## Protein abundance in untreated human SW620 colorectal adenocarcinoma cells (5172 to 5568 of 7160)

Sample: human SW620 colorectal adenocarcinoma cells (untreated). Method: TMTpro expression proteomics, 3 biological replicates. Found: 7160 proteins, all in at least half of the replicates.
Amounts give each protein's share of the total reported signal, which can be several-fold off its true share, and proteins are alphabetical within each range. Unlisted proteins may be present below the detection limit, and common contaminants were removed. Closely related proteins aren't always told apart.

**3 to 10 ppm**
* ABHD17C
* ACOT2
* ACTBL2
* ADAT1
* ADGRE2
* AGO3
* ALG10
* ALG11
* ALG3
* ALG8
* ALKBH4
* ALPP
* AMDHD2
* ANAPC10
* ANKRD13A
* ANKRD39
* ANKS1A
* ANO1
* APPL2
* ARHGEF10
* ARL6IP5
* ARMC5
* ARSB
* ASCC1
* ATP11B
* ATP7A
* BAG4
* BAP1
* BBX
* BCL2L1
* BECN1
* BHMT
* BMP2K
* BMPR1A
* BORA
* BORCS5
* BRPF1
* BSDC1
* BTBD1
* BUB1
* C1orf50
* C2orf69
* C2orf72
* C7orf25
* C8orf76
* CA2
* CABLES1
* CALCOCO1
* CAMKK1
* CAP2
* CBX2
* CCDC32
* CCDC7
* CCDC85B
* CCDC93
* CCN2
* CD44
* CDC42BPA
* CDKN2AIPNL
* CDR2L
* CEBPB
* CENPE
* CENPU
* CEP135
* CEP97
* CFAP58
* CGNL1
* CHAC2
* CHFR
* CHST14
* CIAO3
* CLDN3
* CLK3
* CLP1
* CNOT6
* CNOT8
* COBL
* COG2
* COG3
* COG6
* COG7
* COG8
* COL4A1
* COP1
* COQ8A
* COX15
* CRBN
* CRTC1
* CSNK1G3
* CSPP1
* CTBS
* CTH
* CTNNA2
* CTNNAL1
* CYB561
* DDA1
* DENND4C
* DGKZ
* DNAL1
* DPH3
* DPM3
* DPP8
* DYRK1A
* EAPP
* EDRF1
* EIF1B
* EIF4EBP2
* ELL
* ELOVL1
* EMC9
* EPB41L1
* EPC2
* ERCC2
* F10
* F13A1
* F8A1
* F9
* FAAP100
* FAM120C
* FAM234A
* FAM32A
* FAM76A
* FAM98C
* FASTKD3
* FBXO2
* FBXO30
* FBXW2
* FCSK
* FDX2
* FGF19
* FMC1
* FNTB
* FSD1L
* GABARAP
* GALNT1
* GATC
* GDAP2
* GEMIN7
* GEMIN8
* GGA2
* GGT7
* GID4
* GIGYF1
* GLT8D1
* GMFG
* GOLGA7
* GON4L
* GPBP1
* GPN2
* GPR155
* GPRC5C
* GTF2H4
* H2AJ
* HABP4
* HAUS8
* HERC1
* HID1
* HKDC1
* HNF1A
* HOOK2
* HOXB4
* HSCB
* HSDL1
* IFRD1
* IGBP1C
* IGFBP6
* INPPL1
* INTS2
* JAK1
* KHDC4
* KIAA0930
* KIAA1191
* LAMTOR5
* LIMD1
* LIX1L
* LPCAT3
* LRRC8A
* LYRM4
* LZTS2
* MAML2
* MAN1B1
* MAN2B2
* MANBA
* MAP3K2
* MARK3
* MAU2
* MCFD2
* MCUB
* MED22
* MELK
* METTL14
* METTL2A
* MGA
* MICAL3
* MINDY3
* MINK1
* MKKS
* MORC3
* MRPL51
* MRTFA
* MT-ATP6
* MT-CO1
* MT1F
* MTERF3
* MTFR1L
* MTUS1
* MTX3
* MUC13
* NAA38
* NAGPA
* NANP
* NAT1
* NCK2
* NCOA2
* NDUFA11
* NECTIN2
* NEPRO
* NFIX
* NFX1
* NGLY1
* NKAPD1
* NKD2
* NME3
* NT5DC2
* NUS1
* ODC1
* OPLAH
* OSBPL10
* OSGEPL1
* PARD6B
* PARL
* PBLD
* PCBP4
* PCIF1
* PCNT
* PDCL
* PDGFA
* PHACTR2
* PHF2
* PHKA2
* PHLDB1
* PIGS
* PIGX
* PIK3CA
* PJA2
* PKNOX1
* PKP1
* PLCD3
* PLCH1
* PLEKHA6
* PLEKHF2
* PLEKHG3
* PLLP
* PNKD
* PNPLA6
* POLE
* POLE2
* POLR1F
* POLR2F
* POP5
* PPP1R12C
* PRDM2
* PRF1
* PROCR
* PRUNE1
* PSMC3IP
* PTPRJ
* PUS3
* PYGO2
* PYURF
* R3HCC1
* RAB12
* RAB24
* RAB4B
* RAB9A
* RAD51C
* RALGAPB
* RANBP6
* RAP2C
* RAPGEF6
* RASA2
* RASSF7
* RBFOX1
* RBKS
* RCN3
* RETSAT
* RGS19
* RHOB
* RHOD
* RICTOR
* RMDN3
* RNF123
* RNF141
* RNF149
* RNPC3
* RPS6KC1
* RRAS
* RREB1
* RRP36
* RSPRY1
* RWDD4
* S100A2
* SDC4
* SEC61G
* SENP6
* SEPHS2
* SERINC3
* SERPINB5
* SHARPIN
* SHB
* SLC27A3
* SLC29A1
* SLC33A1
* SLC35F2
* SLC5A3
* SLC7A6
* SMAD3
* SMARCA2
* SMARCAL1
* SMG9
* SNAPC5
* SNX17
* SOX13
* SPRY4
* SREK1IP1
* STBD1
* STX17
* SULT2B1
* SUPT20H
* SUPT7L
* SWI5
* SYN1
* SYNJ1
* SYNJ2
* SYP
* TADA1
* TAF6L
* TAF8
* TAF9
* TANC1
* TANK
* TAOK2
* TBC1D20
* TBC1D2B
* TBC1D9B
* TBX3
* TGFB1I1
* TGFBRAP1
* THAP12
* TIMM17B
* TJAP1
* TMED5
* TMEM11
* TMEM9
* TMSB10
* TOP3B
* TRAF7
* TRAPPC10
* TRAPPC8
* TRIM59
* TRMT2B
* TRUB2
* TSC1
* TSC22D1
* TSPAN9
* TTC17
* TUT4
* TWSG1
* UBIAD1
* UCKL1
* UGGT2
* USP30
* VHL
* VNN2
* VPS37A
* WIPF1
* WRN
* WWP2
* XPO6
* XRCC3
* YEATS2
* YIPF3
* ZFX
* ZMIZ2
* ZMYM4
* ZNF131
* ZNF22
* ZNF260
* ZNF318
* ZNF414
* ZNF428
* ZNF460
* ZNF592
* ZNF598
* ZNF609
* ZNF664
* ZNG1C